== Rattus norvegicus Camkk1 (Calcium/calmodulin-dependent protein kinase kinase 1) ==

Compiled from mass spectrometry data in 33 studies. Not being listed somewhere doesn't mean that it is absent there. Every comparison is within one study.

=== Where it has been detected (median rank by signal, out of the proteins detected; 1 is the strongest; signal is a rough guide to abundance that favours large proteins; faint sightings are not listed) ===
lateral septum | no. 740 of 3800 (1 study)
medial prefrontal cortex | no. 980 of 4500 (1 study)
frontal cortex | no. 1200 of 5800 (2 studies, 420 to 1900)
spinal cord | no. 1200 of 5500 (4 studies, 1100 to 2700)
neocortex | no. 950 of 3300 (1 study)
hippocampus | no. 1200 of 4200 (10 studies, middle half 920 to 1400)
visual cortex | no. 780 of 1900 (1 study)
medial amygdala | no. 1300 of 4500 (1 study)
cerebellar white matter | no. 1400 of 4900 (1 study)
nucleus accumbens | no. 1900 of 5900 (2 studies, 1300 to 2400)
brain | no. 1400 of 3300 (7 studies, 460 to 2100)
cerebellum molecular layer | no. 2400 of 5100 (1 study)
trigeminal ganglion | no. 2700 of 4800 (1 study)
INS-1E cells | no. 3900 of 10000 (1 study)
neurointermediate lobe of pituitary | no. 3600 of 7400 (2 studies, 2900 to 4200)
cerebral cortex | no. 2700 of 3900 (1 study)

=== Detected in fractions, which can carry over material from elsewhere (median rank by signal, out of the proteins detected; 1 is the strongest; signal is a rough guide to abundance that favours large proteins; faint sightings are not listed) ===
INS-1E cells, cytoplasm | no. 2000 of 6800 (1 study)

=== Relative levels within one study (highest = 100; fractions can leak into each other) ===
fractions of INS-1E cells: cytoplasm 100, whole 39, nucleus 4

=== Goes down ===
hippocampus of 8.5-month-old male rats | NHE6 knockout vs wild type | 1.4x (n=7)

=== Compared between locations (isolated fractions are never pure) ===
Rattus norvegicus INS-1E cells | cytoplasm vs total lysate | 2x higher (n=3)
Rattus norvegicus INS-1E cells | nucleus vs total lysate | 12x lower (n=3)